# Streptavidin pull-down from testicular germ cells of TESMIN-BioID2 mice given biotin injections

TESMIN is needed for male mouse fertility and shifts from the cytoplasm to the nucleus of spermatocytes during meiosis. Tesmin knockout mice rescued by a TESMIN–BioID2 biotin ligase fusion were given intraperitoneal biotin for three days to label proteins near TESMIN inside the living testis. Biotinylated proteins from testicular germ cells were then captured with streptavidin and compared with those from biotin-injected wild-type mice.

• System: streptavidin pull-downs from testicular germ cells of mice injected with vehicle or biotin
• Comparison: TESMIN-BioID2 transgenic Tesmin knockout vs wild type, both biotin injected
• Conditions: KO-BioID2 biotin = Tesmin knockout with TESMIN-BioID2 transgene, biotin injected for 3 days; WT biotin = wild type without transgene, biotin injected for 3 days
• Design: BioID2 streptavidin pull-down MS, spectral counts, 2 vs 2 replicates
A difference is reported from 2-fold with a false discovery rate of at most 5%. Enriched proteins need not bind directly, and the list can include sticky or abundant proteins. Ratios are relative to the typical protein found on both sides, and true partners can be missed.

Of 207 proteins compared, 8 were enriched.

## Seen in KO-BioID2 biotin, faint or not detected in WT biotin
Gene,Accession,Replicates detected
Mybl1,A0A0R4J132,2/2
Lin9,Q8C735,2/2
Dvl2,I6L9H1,2/2
Tdrd9,Q14BI7,2/2
Tesmin,Q9WTJ6,2/2
Dvl1,P51141,2/2
1700102P08Rik,Q9D9C7,2/2
Rbl1,Q6PAR4,2/2

The enriched proteins include the MYBL1–MuvB components MYBL1 and LIN9, the related pocket protein RBL1 (p107), the Wnt pathway scaffolds DVL1 and DVL2, and the germ-cell piRNA-pathway helicase TDRD9. DVL2 is a frequent background protein in proximity-labelling experiments, and no free-ligase control was used. Its presence may therefore reflect the BioID2 enzyme rather than TESMIN itself.